== I79_018305 60S ribosomal protein L18 in Cricetulus griseus ==

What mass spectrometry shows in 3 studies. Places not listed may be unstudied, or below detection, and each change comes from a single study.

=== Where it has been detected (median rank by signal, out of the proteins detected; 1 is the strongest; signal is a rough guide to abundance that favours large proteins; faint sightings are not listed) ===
CHO-K1 cells: #1500 of 5000 (2 studies, 700 to 2300)
CHO-K1GS cells: #1500 of 4700 (1 study)

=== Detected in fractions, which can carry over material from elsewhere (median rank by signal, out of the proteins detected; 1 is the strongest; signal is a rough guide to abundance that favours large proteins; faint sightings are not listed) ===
CHO cells, subcellular fractions pooled: #510 of 4600 (1 study)